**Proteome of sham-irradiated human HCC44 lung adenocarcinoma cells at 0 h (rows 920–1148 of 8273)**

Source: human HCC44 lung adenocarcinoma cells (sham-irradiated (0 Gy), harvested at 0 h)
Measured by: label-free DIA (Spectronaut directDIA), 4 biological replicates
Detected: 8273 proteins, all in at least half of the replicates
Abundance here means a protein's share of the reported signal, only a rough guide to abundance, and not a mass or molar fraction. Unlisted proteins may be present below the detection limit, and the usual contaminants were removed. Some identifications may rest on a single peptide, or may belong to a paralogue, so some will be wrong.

| Rank | Gene | Accession | Amount (%) |
| --- | --- | --- | --- |
| 920 | IDH3B | O43837 | 0.018 |
| 921 | MPZL1 | O95297 | 0.018 |
| 922 | PSMC2 | P35998 | 0.018 |
| 923 | SSR3 | Q9UNL2 | 0.018 |
| 924 | MKKS | Q9HB66 | 0.018 |
| 925 | RAC2 | B1AH77 | 0.018 |
| 926 | DNM1 | A0A994J7J4 | 0.018 |
| 927 | SDHD | O14521 | 0.018 |
| 928 | TMED2 | Q15363 | 0.018 |
| 929 | LAMC1 | P11047 | 0.018 |
| 930 | PFDN2 | Q9UHV9 | 0.018 |
| 931 | PRPF6 | O94906 | 0.018 |
| 932 | ZC3H15 | Q8WU90 | 0.018 |
| 933 | CHP1 | Q99653 | 0.018 |
| 934 | S100A10 | P60903 | 0.018 |
| 935 | MRPS18A | Q9NVS2 | 0.018 |
| 936 | VAMP3 | Q15836 | 0.018 |
| 937 | FUT8 | Q9BYC5 | 0.018 |
| 938 | ELOVL5 | Q9NYP7 | 0.018 |
| 939 | TFG | Q92734 | 0.018 |
| 940 | MRPL20 | Q9BYC9 | 0.018 |
| 941 | SMC1A | Q14683 | 0.018 |
| 942 | ARPC1B | O15143 | 0.018 |
| 943 | JCAD | Q9P266 | 0.018 |
| 944 | CCDC47 | Q96A33 | 0.018 |
| 945 | NPTN | Q9Y639 | 0.017 |
| 946 | HMOX1 | P09601 | 0.017 |
| 947 | CSRP1 | P21291 | 0.017 |
| 948 | CTBP1 | Q13363 | 0.017 |
| 949 | IRF2BP2 | Q7Z5L9 | 0.017 |
| 950 | PRDX4 | Q13162 | 0.017 |
| 951 | PDCD10 | Q9BUL8 | 0.017 |
| 952 | MTREX | P42285 | 0.017 |
| 953 | NEDD8 | Q15843 | 0.017 |
| 954 | TAP1 | Q03518 | 0.017 |
| 955 | MRPL47 | Q9HD33 | 0.017 |
| 956 | NDUFA2 | O43678 | 0.017 |
| 957 | PLCH1 | Q4KWH8 | 0.017 |
| 958 | ZC3HAV1 | C9J6P4 | 0.017 |
| 959 | XRN2 | Q9H0D6 | 0.017 |
| 960 | COPA | P53621 | 0.017 |
| 961 | GNS | P15586 | 0.017 |
| 962 | E9PSI1 | E9PSI1 | 0.017 |
| 963 | RANBP2 | P49792 | 0.017 |
| 964 | CNIH4 | Q9P003 | 0.017 |
| 965 | ALDH7A1 | P49419 | 0.017 |
| 966 | PALM2AKAP2 | Q9Y2D5 | 0.017 |
| 967 | TBRG4 | Q969Z0 | 0.017 |
| 968 | LSG1 | Q9H089 | 0.017 |
| 969 | MGAT2 | Q10469 | 0.017 |
| 970 | PSMC4 | P43686 | 0.017 |
| 971 | HACD3 | Q9P035 | 0.017 |
| 972 | SLC29A1 | Q99808 | 0.017 |
| 973 | SLC35A4 | L0R6Q1 | 0.017 |
| 974 | PDHX | O00330 | 0.017 |
| 975 | EIF6 | P56537 | 0.017 |
| 976 | CLPP | Q16740 | 0.017 |
| 977 | PSMA3 | P25788 | 0.017 |
| 978 | CD109 | Q6YHK3 | 0.017 |
| 979 | EPRS1 | P07814 | 0.017 |
| 980 | CMC2 | Q9NRP2 | 0.017 |
| 981 | ARF4 | P18085 | 0.017 |
| 982 | TPR | P12270 | 0.017 |
| 983 | CAT | P04040 | 0.017 |
| 984 | TPM4 | A0A2R8Y5V9 | 0.017 |
| 985 | CAPNS1 | P04632 | 0.017 |
| 986 | LARS1 | Q9P2J5 | 0.017 |
| 987 | MRPL2 | Q5T653 | 0.017 |
| 988 | MRPL58 | Q14197 | 0.017 |
| 989 | ANK2 | A0A5F9ZGS7 | 0.017 |
| 990 | GPAT3 | Q53EU6 | 0.017 |
| 991 | HLA-A | P04439 | 0.017 |
| 992 | YTHDF2 | Q9Y5A9 | 0.017 |
| 993 | UBE2M | P61081 | 0.016 |
| 994 | MYO1B | O43795 | 0.016 |
| 995 | ALDH1A3 | P47895 | 0.016 |
| 996 | TUBB6 | Q9BUF5 | 0.016 |
| 997 | XPO1 | O14980 | 0.016 |
| 998 | TFAM | Q00059 | 0.016 |
| 999 | ATP1B1 | P05026 | 0.016 |
| 1000 | CPOX | P36551 | 0.016 |
| 1001 | PAK2 | Q13177 | 0.016 |
| 1002 | PDCD5 | O14737 | 0.016 |
| 1003 | MT2A | P02795 | 0.016 |
| 1004 | OSTC | Q9NRP0 | 0.016 |
| 1005 | RBM25 | P49756 | 0.016 |
| 1006 | FLOT1 | O75955 | 0.016 |
| 1007 | TMEM214 | Q6NUQ4 | 0.016 |
| 1008 | ARCN1 | P48444 | 0.016 |
| 1009 | SCO1 | O75880 | 0.016 |
| 1010 | HIBADH | P31937 | 0.016 |
| 1011 | SF3B1 | O75533 | 0.016 |
| 1012 | FERMT2 | Q96AC1 | 0.016 |
| 1013 | PPT1 | P50897 | 0.016 |
| 1014 | NDUFAF4 | Q9P032 | 0.016 |
| 1015 | MRPL22 | Q9NWU5 | 0.016 |
| 1016 | TLN2 | Q9Y4G6 | 0.016 |
| 1017 | FKBP2 | P26885 | 0.016 |
| 1018 | NPC2 | P61916 | 0.016 |
| 1019 | MRPL27 | Q9P0M9 | 0.016 |
| 1020 | LARS2 | Q15031 | 0.016 |
| 1021 | VAMP7 | P51809 | 0.016 |
| 1022 | HSPH1 | Q92598 | 0.016 |
| 1023 | GALNT2 | Q10471 | 0.016 |
| 1024 | PHYHIP | Q92561 | 0.016 |
| 1025 | RAB1B | Q9H0U4 | 0.016 |
| 1026 | GBA1 | P04062 | 0.016 |
| 1027 | AURKAIP1 | Q9NWT8 | 0.016 |
| 1028 | VAPB | O95292 | 0.016 |
| 1029 | ARL8A | Q96BM9 | 0.016 |
| 1030 | SLC2A1 | P11166 | 0.016 |
| 1031 | BRI3BP | Q8WY22 | 0.016 |
| 1032 | MSH2 | P43246 | 0.016 |
| 1033 | MET | P08581 | 0.016 |
| 1034 | ALCAM | Q13740 | 0.016 |
| 1035 | TUBB8B | A6NNZ2 | 0.016 |
| 1036 | DPY19L1 | A0A1B0GW05 | 0.016 |
| 1037 | LIN7C | Q9NUP9 | 0.016 |
| 1038 | GALNT5 | Q7Z7M9 | 0.016 |
| 1039 | UBA1 | P22314 | 0.016 |
| 1040 | PLIN3 | O60664 | 0.016 |
| 1041 | FKBP9 | O95302 | 0.016 |
| 1042 | RAB11FIP1 | Q6WKZ4 | 0.016 |
| 1043 | HDHD5 | Q9BXW7 | 0.016 |
| 1044 | ADAM9 | Q13443 | 0.016 |
| 1045 | EIF3H | O15372 | 0.016 |
| 1046 | PPP1CA | P62136 | 0.016 |
| 1047 | ODAD3 | A5D8V7 | 0.016 |
| 1048 | ZMPSTE24 | O75844 | 0.016 |
| 1049 | MCCC2 | Q9HCC0 | 0.016 |
| 1050 | SNU13 | P55769 | 0.016 |
| 1051 | CCDC51 | Q96ER9 | 0.016 |
| 1052 | PRDX5 | P30044 | 0.016 |
| 1053 | LCLAT1 | Q6UWP7 | 0.015 |
| 1054 | TCEA1 | P23193 | 0.015 |
| 1055 | PLS3 | P13797 | 0.015 |
| 1056 | FASN | P49327 | 0.015 |
| 1057 | LRRC47 | Q8N1G4 | 0.015 |
| 1058 | hCG_1984214 | I3L0E3 | 0.015 |
| 1059 | NASP | P49321 | 0.015 |
| 1060 | VAMP2 | P63027 | 0.015 |
| 1061 | RTN3 | O95197 | 0.015 |
| 1062 | SOD1 | P00441 | 0.015 |
| 1063 | GNPNAT1 | Q96EK6 | 0.015 |
| 1064 | YWHAQ | P27348 | 0.015 |
| 1065 | NIPSNAP2 | O75323 | 0.015 |
| 1066 | EIF4E | P06730 | 0.015 |
| 1067 | ALDH9A1 | P49189 | 0.015 |
| 1068 | SF3A1 | Q15459 | 0.015 |
| 1069 | ATXN2L | Q8WWM7 | 0.015 |
| 1070 | NUP205 | Q92621 | 0.015 |
| 1071 | BDH1 | Q02338 | 0.015 |
| 1072 | GHITM | Q9H3K2 | 0.015 |
| 1073 | RBMX | P38159 | 0.015 |
| 1074 | MYO1C | O00159 | 0.015 |
| 1075 | WFS1 | O76024 | 0.015 |
| 1076 | ADSL | P30566 | 0.015 |
| 1077 | SLC38A1 | Q9H2H9 | 0.015 |
| 1078 | RAB23 | Q9ULC3 | 0.015 |
| 1079 | DPM1 | O60762 | 0.015 |
| 1080 | ZNF207 | O43670 | 0.015 |
| 1081 | PALS2 | Q9NZW5 | 0.015 |
| 1082 | FEN1 | P39748 | 0.015 |
| 1083 | ATIC | P31939 | 0.015 |
| 1084 | RPL37 | P61927 | 0.015 |
| 1085 | HSD17B11 | Q8NBQ5 | 0.015 |
| 1086 | REEP5 | Q00765 | 0.015 |
| 1087 | RAVER1 | A0A087WZ13 | 0.015 |
| 1088 | RAP2A | P10114 | 0.015 |
| 1089 | ARPC5L | Q9BPX5 | 0.015 |
| 1090 | SLC30A7 | Q8NEW0 | 0.015 |
| 1091 | TRIR | Q9BQ61 | 0.015 |
| 1092 | UBE2L3 | P68036 | 0.015 |
| 1093 | DYNC1I2 | Q13409 | 0.015 |
| 1094 | MRPL53 | Q96EL3 | 0.015 |
| 1095 | DNAJC3 | Q13217 | 0.015 |
| 1096 | PYGM | 48 | 0.015 |
| 1097 | PSMA4 | P25789 | 0.015 |
| 1098 | GPRC5A | Q8NFJ5 | 0.015 |
| 1099 | CLCC1 | Q96S66 | 0.015 |
| 1100 | MDH1 | P40925 | 0.015 |
| 1101 | NDUFS8 | O00217 | 0.015 |
| 1102 | IPO7 | O95373 | 0.015 |
| 1103 | MAN2A1 | Q16706 | 0.015 |
| 1104 | VAMP8 | B8ZZT4 | 0.014 |
| 1105 | DHODH | Q02127 | 0.014 |
| 1106 | COPB1 | P53618 | 0.014 |
| 1107 | MIA3 | Q5JRA6 | 0.014 |
| 1108 | HNRNPUL1 | Q9BUJ2 | 0.014 |
| 1109 | PDCD6IP | Q8WUM4 | 0.014 |
| 1110 | SRSF11 | Q05519 | 0.014 |
| 1111 | SUPT16H | Q9Y5B9 | 0.014 |
| 1112 | KIF5B | P33176 | 0.014 |
| 1113 | QARS1 | P47897 | 0.014 |
| 1114 | TRIM25 | Q14258 | 0.014 |
| 1115 | NDUFAF3 | Q9BU61 | 0.014 |
| 1116 | DHX15 | O43143 | 0.014 |
| 1117 | ERAP2 | Q6P179 | 0.014 |
| 1118 | PITRM1 | Q5JRX3 | 0.014 |
| 1119 | CCDC134 | Q9H6E4 | 0.014 |
| 1120 | STK24 | Q9Y6E0 | 0.014 |
| 1121 | TPT1 | P13693 | 0.014 |
| 1122 | HEXA | P06865 | 0.014 |
| 1123 | ABCD3 | P28288 | 0.014 |
| 1124 | UGDH | O60701 | 0.014 |
| 1125 | ATP6V1A | P38606 | 0.014 |
| 1126 | TCOF1 | E7ETY2 | 0.014 |
| 1127 | MAVS | Q7Z434 | 0.014 |
| 1128 | AP1B1 | Q10567 | 0.014 |
| 1129 | AP1G1 | O43747 | 0.014 |
| 1130 | DENR | O43583 | 0.014 |
| 1131 | NCSTN | Q92542 | 0.014 |
| 1132 | CD55 | P08174 | 0.014 |
| 1133 | TOR1AIP1 | Q5JTV8 | 0.014 |
| 1134 | ARL1 | P40616 | 0.014 |
| 1135 | STXBP3 | O00186 | 0.014 |
| 1136 | GMPS | P49915 | 0.014 |
| 1137 | GSTK1 | Q9Y2Q3 | 0.014 |
| 1138 | PLGRKT | Q9HBL7 | 0.014 |
| 1139 | SCFD1 | Q8WVM8 | 0.014 |
| 1140 | ZDHHC4 | Q9NPG8 | 0.014 |
| 1141 | NCAPD2 | Q15021 | 0.014 |
| 1142 | M6PR | P20645 | 0.014 |
| 1143 | TBL1XR1 | Q9BZK7 | 0.014 |
| 1144 | TPM3 | P06753 | 0.014 |
| 1145 | ATP5MJ | P56378 | 0.014 |
| 1146 | PRPF8 | Q6P2Q9 | 0.014 |
| 1147 | MRPL49 | Q13405 | 0.014 |
| 1148 | YY1 | P25490 | 0.014 |